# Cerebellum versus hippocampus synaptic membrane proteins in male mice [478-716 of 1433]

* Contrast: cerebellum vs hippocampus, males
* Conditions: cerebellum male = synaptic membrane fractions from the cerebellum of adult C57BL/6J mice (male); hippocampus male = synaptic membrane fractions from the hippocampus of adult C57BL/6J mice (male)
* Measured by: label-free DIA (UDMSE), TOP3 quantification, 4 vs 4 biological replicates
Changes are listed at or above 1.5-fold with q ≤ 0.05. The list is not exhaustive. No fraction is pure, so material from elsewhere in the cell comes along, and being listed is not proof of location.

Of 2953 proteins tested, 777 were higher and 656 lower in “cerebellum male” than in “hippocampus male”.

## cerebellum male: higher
gene	description	fold_change	same_direction_in
Asap2	Arf-GAP with SH3 domain, ANK repeat and PH domain-containing protein 2	3x	4/4
Thrap3	Thyroid hormone receptor-associated protein 3	3x	4/4
Lrba	Lipopolysaccharide-responsive and beige-like anchor protein	3x	4/4
Hdhd2	Haloacid dehalogenase-like hydrolase domain-containing protein 2	3x	4/4
Cdc5l	Cell division cycle 5-like protein	3x	4/4
Cluh	Clustered mitochondria protein homolog	3x	4/4
Banf1	Barrier-to-autointegration factor	3x	4/4
Hnrnpu	Heterogeneous nuclear ribonucleoprotein U	3x	4/4
Ppia	Peptidyl-prolyl cis-trans isomerase A	3x	4/4
Copa	Coatomer subunit alpha	2.9x	4/4
Setd7	Histone-lysine N-methyltransferase SETD7	2.9x	4/4
Snrpd1	Small nuclear ribonucleoprotein Sm D1	2.9x	4/4
Fgf12	Fibroblast growth factor 12	2.9x	4/4
Sugp2	SURP and G-patch domain-containing protein 2	2.9x	4/4
Syt12	Synaptotagmin-12	2.9x	4/4
Khdrbs1	KH domain-containing, RNA-binding, signal transduction-associated protein 1	2.9x	4/4
Dhrs4	Dehydrogenase/reductase SDR family member 4	2.9x	4/4
Strip2	Striatin-interacting proteins 2	2.9x	4/4
Sf3b3	Splicing factor 3B subunit 3	2.9x	4/4
Erc1	ELKS/Rab6-interacting/CAST family member 1	2.8x	4/4
Appl2	DCC-interacting protein 13-beta	2.8x	4/4
Fkbp3	Peptidyl-prolyl cis-trans isomerase FKBP3	2.8x	4/4
Snrpd3	Small nuclear ribonucleoprotein Sm D3	2.8x	4/4
Tubb6	Tubulin beta-6 chain	2.8x	4/4
U2af2	Splicing factor U2AF 65 kDa subunit	2.8x	4/4
Pik3r1	Phosphatidylinositol 3-kinase regulatory subunit alpha	2.8x	4/4
Atp5mk	ATP synthase F(0) complex subunit k, mitochondrial	2.8x	4/4
Ampd2	AMP deaminase 2	2.8x	4/4
Pak1	Serine/threonine-protein kinase PAK 1	2.8x	4/4
Aldh7a1	Alpha-aminoadipic semialdehyde dehydrogenase	2.8x	4/4
Sf3b1	Splicing factor 3B subunit 1	2.8x	4/4
Washc2	WASH complex subunit 2	2.8x	4/4
Sf3a1	Splicing factor 3A subunit 1	2.7x	4/4
Sar1a	Small COPII coat GTPase SAR1A	2.7x	4/4
Ccar2	Cell cycle and apoptosis regulator protein 2	2.7x	4/4
Ubtf	Nucleolar transcription factor 1	2.7x	4/4
Lsm8	U6 snRNA-associated Sm-like protein LSm8	2.7x	4/4
Ca2	Carbonic anhydrase 2	2.7x	4/4
Fnbp1	Formin-binding protein 1	2.7x	4/4
Zfyve26	Zinc finger FYVE domain-containing protein 26	2.7x	4/4
Ppp3r1	Calcineurin subunit B type 1	2.7x	4/4
Acin1	Apoptotic chromatin condensation inducer in the nucleus	2.7x	4/4
Cd47	Leukocyte surface antigen CD47	2.7x	4/4
Arfgef1	Brefeldin A-inhibited guanine nucleotide-exchange protein 1	2.7x	4/4
Eno3	Beta-enolase	2.7x	4/4
Hibadh	3-hydroxyisobutyrate dehydrogenase, mitochondrial	2.7x	4/4
Eif4a3	Eukaryotic initiation factor 4A-III	2.7x	4/4
Decr1	2,4-dienoyl-CoA reductase [(3E)-enoyl-CoA-producing], mitochondrial	2.7x	4/4
Gsr	Glutathione reductase, mitochondrial	2.7x	4/4
Als2	Alsin	2.7x	4/4
Sec23a	Protein transport protein Sec23A	2.7x	4/4
Top1	DNA topoisomerase 1	2.7x	4/4
Kcnc1	Voltage-gated potassium channel KCNC1	2.7x	4/4
Gng3	Guanine nucleotide-binding protein G(I)/G(S)/G(O) subunit gamma-3	2.6x	4/4
Anxa2	Annexin A2	2.6x	4/4
Kif5c	Kinesin heavy chain isoform 5C	2.6x	4/4
G6pdx	Glucose-6-phosphate 1-dehydrogenase X	2.6x	4/4
Lamb2	Laminin subunit beta-2	2.6x	4/4
Arcn1	Coatomer subunit delta	2.6x	4/4
Tagln3	Transgelin-3	2.6x	4/4
Tjp2	Tight junction protein 2	2.6x	4/4
Prdx1	Peroxiredoxin-1	2.6x	4/4
Rbmxl1	RNA binding motif protein, X-linked-like-1	2.6x	4/4
Kcnj16	Inward rectifier potassium channel 16	2.5x	4/4
Ndufa5	NADH dehydrogenase [ubiquinone] 1 alpha subcomplex subunit 5	2.5x	4/4
Ush2A	Usherin	2.5x	4/4
Pdk2	[Pyruvate dehydrogenase (acetyl-transferring)] kinase isozyme 2, mitochondrial	2.5x	4/4
Aldh1l1	Cytosolic 10-formyltetrahydrofolate dehydrogenase	2.5x	4/4
Marcks	Myristoylated alanine-rich C-kinase substrate	2.5x	4/4
Prdx6	Peroxiredoxin-6	2.5x	4/4
Aldh9a1	4-trimethylaminobutyraldehyde dehydrogenase	2.5x	4/4
Ube2n	Ubiquitin-conjugating enzyme E2 N	2.5x	4/4
Clmn	Calmin	2.5x	4/4
Eif5	Eukaryotic translation initiation factor 5	2.5x	4/4
Vps28	Vacuolar protein sorting-associated protein 28 homolog	2.5x	4/4
Actg1	Actin, cytoplasmic 2	2.5x	4/4
Kif5b	Kinesin-1 heavy chain	2.5x	4/4
Dock2	Dedicator of cytokinesis protein 2	2.5x	4/4
Scp2	Sterol carrier protein 2	2.5x	4/4
Nfix	Nuclear factor 1 X-type	2.5x	4/4
Ndufb9	NADH dehydrogenase [ubiquinone] 1 beta subcomplex subunit 9	2.5x	4/4
Esyt1	Extended synaptotagmin-1	2.5x	4/4
Dgkg	Diacylglycerol kinase gamma	2.5x	4/4
Tanc1	Protein TANC1	2.5x	4/4
H2ax	Histone H2AX	2.4x	4/4
Matr3	Matrin-3	2.4x	4/4
Hmgcl	Hydroxymethylglutaryl-CoA lyase, mitochondrial	2.4x	4/4
Msn	Moesin	2.4x	4/4
Cpm	Carboxypeptidase M	2.4x	4/4
Stxbp3	Syntaxin-binding protein 3	2.4x	4/4
Wnk1	Serine/threonine-protein kinase WNK1	2.4x	4/4
Mapre1	Microtubule-associated protein RP/EB family member 1	2.4x	4/4
Gpc6	Glypican-6	2.4x	4/4
Hspe1	10 kDa heat shock protein, mitochondrial	2.4x	4/4
Gpsm1	G-protein-signaling modulator 1	2.4x	4/4
E0CYV9	Uncharacterized protein C4orf54 homolog	2.4x	4/4
Prpf40a	Pre-mRNA-processing factor 40 homolog A	2.4x	4/4
Rftn2	Raftlin-2	2.4x	4/4
Itpr3	Inositol 1,4,5-trisphosphate-gated calcium channel ITPR3	2.4x	4/4
Itgb1	Integrin beta-1	2.4x	4/4
Isoc2a	Isochorismatase domain-containing protein 2A	2.4x	4/4
Hnrnpul2	Heterogeneous nuclear ribonucleoprotein U-like protein 2	2.4x	4/4
Rps23	Small ribosomal subunit protein uS12	2.4x	4/4
Psma2	Proteasome subunit alpha type-2	2.4x	4/4
Btbd17	BTB/POZ domain-containing protein 17	2.4x	4/4
Pacsin3	Protein kinase C and casein kinase II substrate protein 3	2.4x	4/4
Rgs7	Regulator of G-protein signaling 7	2.4x	4/4
Klc2	Kinesin light chain 2	2.4x	4/4
Hpcal1	Hippocalcin-like protein 1	2.4x	4/4
Nckap5l	Nck-associated protein 5-like	2.4x	4/4
Tprg1l	Tumor protein p63-regulated gene 1-like protein	2.4x	4/4
Aldh4a1	Delta-1-pyrroline-5-carboxylate dehydrogenase, mitochondrial	2.4x	4/4
Gpx4	Phospholipid hydroperoxide glutathione peroxidase GPX4	2.4x	4/4
Eps8	Epidermal growth factor receptor kinase substrate 8	2.4x	4/4
Cryab	Alpha-crystallin B chain	2.4x	4/4
Rpl30	Large ribosomal subunit protein eL30	2.3x	3/3
Eif5a	Eukaryotic translation initiation factor 5A-1	2.3x	4/4
Slk	STE20-like serine/threonine-protein kinase	2.3x	4/4
Psmc6	26S proteasome regulatory subunit 10B	2.3x	4/4
Mprip	Myosin phosphatase Rho-interacting protein	2.3x	4/4

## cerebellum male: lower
gene	protein_name	fold_change	same_direction_in
Prkar2b	cAMP-dependent protein kinase type II-beta regulatory subunit	3.3x	4/4
Rab15	Ras-related protein Rab-15	3.3x	4/4
Rpl26	Large ribosomal subunit protein uL24	3.3x	3/3
Anxa11	Annexin A11	3.3x	4/4
Pnpt1	Polyribonucleotide nucleotidyltransferase 1, mitochondrial	3.2x	4/4
Scamp5	Secretory carrier-associated membrane protein 5	3.2x	4/4
Kcnq2	Potassium voltage-gated channel subfamily KQT member 2	3.2x	4/4
Hax1	HCLS1-associated protein X-1	3.2x	4/4
Sema4d	Semaphorin-4D	3.2x	4/4
Cep170b	Centrosomal protein of 170 kDa protein B	3.1x	4/4
Cd200	OX-2 membrane glycoprotein	3.1x	4/4
Cadm1	Cell adhesion molecule 1	3.1x	4/4
Git1	ARF GTPase-activating protein GIT1	3.1x	4/4
Dlgap4	Disks large-associated protein 4	3.1x	4/4
Ppm1e	Protein phosphatase 1E	3.1x	4/4
Tbc1d10a	TBC1 domain family member 10A	3.1x	3/3
Csnk1g1	Casein kinase I isoform gamma-1	3x	4/4
Entpd2	Ectonucleoside triphosphate diphosphohydrolase 2	3x	4/4
Gria2	Glutamate receptor 2	3x	4/4
Atl3	Atlastin-3	3x	4/4
Gpm6b	Neuronal membrane glycoprotein M6-b	3x	4/4
Grid1	Glutamate receptor ionotropic, delta-1	3x	4/4
Cdh6	Cadherin-6	2.9x	4/4
Npr1	Atrial natriuretic peptide receptor 1	2.9x	4/4
Numbl	Numb-like protein	2.9x	4/4
Crip2	Cysteine-rich protein 2	2.9x	4/4
Cttnbp2	Cortactin-binding protein 2	2.9x	4/4
Kcnma1	Calcium-activated potassium channel subunit alpha-1	2.9x	4/4
Cyth3	Cytohesin-3	2.9x	4/4
Cdk5rap2	CDK5 regulatory subunit-associated protein 2	2.9x	4/4
Tbcd	Tubulin-specific chaperone D	2.9x	4/4
Hsbp1	Heat shock factor-binding protein 1	2.9x	4/4
Rab27b	Ras-related protein Rab-27B	2.9x	4/4
Gng7	Guanine nucleotide-binding protein G(I)/G(S)/G(O) subunit gamma-7	2.9x	4/4
Phactr1	Phosphatase and actin regulator 1	2.9x	4/4
Arhgap32	Rho GTPase-activating protein 32	2.9x	4/4
Tex15	Testis-expressed protein 15	2.9x	4/4
Apc	Adenomatous polyposis coli protein	2.8x	4/4
Magi1	Membrane-associated guanylate kinase, WW and PDZ domain-containing protein 1	2.8x	3/3
Prodh	Proline dehydrogenase 1, mitochondrial	2.8x	4/4
Me3	NADP-dependent malic enzyme, mitochondrial	2.8x	4/4
Pacs1	Phosphofurin acidic cluster sorting protein 1	2.8x	4/4
Dysf	Dysferlin	2.8x	4/4
Alcam	CD166 antigen	2.8x	4/4
Nlgn4l	Neuroligin 4-like	2.8x	4/4
Cdh2	Cadherin-2	2.8x	4/4
Dlgap1	Disks large-associated protein 1	2.8x	4/4
Rap2a	Ras-related protein Rap-2a	2.8x	4/4
Grin1	Glutamate receptor ionotropic, NMDA 1	2.8x	4/4
Ass1	Argininosuccinate synthase	2.7x	4/4
Wfs1	Wolframin	2.7x	4/4
Cast	Calpastatin	2.7x	4/4
Plekha6	Pleckstrin homology domain-containing family A member 6	2.7x	4/4
Actbl2	Beta-actin-like protein 2	2.7x	4/4
Snap47	Synaptosomal-associated protein 47	2.7x	4/4
Vcam1	Vascular cell adhesion protein 1	2.7x	4/4
Erlin1	Erlin-1	2.7x	3/3
Rdh14	Retinol dehydrogenase 14	2.6x	4/4
Pde4a	3',5'-cyclic-AMP phosphodiesterase 4A	2.6x	2/2
Adck1	AarF domain-containing protein kinase 1	2.6x	4/4
Csmd1	CUB and sushi domain-containing protein 1	2.6x	4/4
Acsl4	Long-chain-fatty-acid--CoA ligase 4	2.6x	4/4
Dnajb5	DnaJ homolog subfamily B member 5	2.6x	4/4
Myo10	Unconventional myosin-X	2.6x	4/4
Bnip3l	BCL2/adenovirus E1B 19 kDa protein-interacting protein 3-like	2.6x	2/2
Mark2	Serine/threonine-protein kinase MARK2	2.6x	4/4
Abcf3	ATP-binding cassette sub-family F member 3	2.6x	4/4
Myh7	Myosin-7	2.6x	4/4
Btbd8	BTB/POZ domain-containing protein 8	2.6x	4/4
Actr3b	Actin-related protein 3B	2.5x	4/4
Jph3	Junctophilin-3	2.5x	4/4
Ctnnd2	Catenin delta-2	2.5x	4/4
Plxnc1	Plexin-C1	2.5x	3/3
Apc2	Adenomatous polyposis coli protein 2	2.5x	4/4
Asic1	Acid-sensing ion channel 1	2.5x	4/4
Gnat2	Guanine nucleotide-binding protein G(t) subunit alpha-2	2.5x	4/4
Prickle2	Prickle-like protein 2	2.5x	4/4
Lama1	Laminin subunit alpha-1	2.5x	4/4
Erbin	Erbin	2.5x	4/4
Flot2	Flotillin-2	2.5x	4/4
Vamp7	Vesicle-associated membrane protein 7	2.5x	4/4
Flot1	Flotillin-1	2.5x	4/4
Slirp	SRA stem-loop-interacting RNA-binding protein, mitochondrial	2.5x	4/4
Cpe	Carboxypeptidase E	2.5x	4/4
Ptn	Pleiotrophin	2.5x	4/4
Mrps30	Large ribosomal subunit protein mL65	2.4x	4/4
Nsd1	Histone-lysine N-methyltransferase, H3 lysine-36 specific	2.4x	4/4
Armc6	Armadillo repeat-containing protein 6	2.4x	4/4
Gnaz	Guanine nucleotide-binding protein G(z) subunit alpha	2.4x	4/4
Rap1gap2	Rap1 GTPase-activating protein 2	2.4x	4/4
Luzp1	Leucine zipper protein 1	2.4x	4/4
Letmd1	LETM1 domain-containing protein 1	2.4x	4/4
Ube2j1	Ubiquitin-conjugating enzyme E2 J1	2.4x	4/4
Pycr2	Pyrroline-5-carboxylate reductase 2	2.4x	4/4
Jup	Junction plakoglobin	2.4x	4/4
Tmem30a	Cell cycle control protein 50A	2.4x	4/4
Slc8a2	Sodium/calcium exchanger 2	2.4x	4/4
Atp2b4	Plasma membrane calcium-transporting ATPase 4	2.4x	4/4
Src	Proto-oncogene tyrosine-protein kinase Src	2.3x	4/4
Cntn4	Contactin-4	2.3x	4/4
Mtmr1	Phosphatidylinositol-3-phosphate phosphatase MTMR1	2.3x	4/4
Cplane1	Ciliogenesis and planar polarity effector 1	2.3x	4/4
Faah	Fatty-acid amide hydrolase 1	2.3x	4/4
Ctnnb1	Catenin beta-1	2.3x	4/4
Kif21b	Kinesin-like protein KIF21B	2.3x	4/4
Nhsl2	NHS-like protein 2	2.3x	4/4
Reep1	Receptor expression-enhancing protein 1	2.3x	3/3
Ice1	Little elongation complex subunit 1	2.3x	4/4
Cyth2	Cytohesin-2	2.3x	4/4
Cmya5	Cardiomyopathy-associated protein 5	2.3x	4/4
Grm2	Metabotropic glutamate receptor 2	2.3x	4/4
Gng13	Guanine nucleotide-binding protein G(I)/G(S)/G(O) subunit gamma-13	2.3x	4/4
Pkp4	Plakophilin-4	2.3x	4/4
Lars2	Probable leucine--tRNA ligase, mitochondrial	2.3x	4/4
Slc12a9	Solute carrier family 12 member 9	2.3x	4/4
Coa7	Cytochrome c oxidase assembly factor 7	2.3x	4/4
Camk2g	Calcium/calmodulin-dependent protein kinase type II subunit gamma	2.3x	4/4
Plxna4	Plexin-A4	2.2x	4/4
Pld3	5'-3' exonuclease PLD3	2.2x	4/4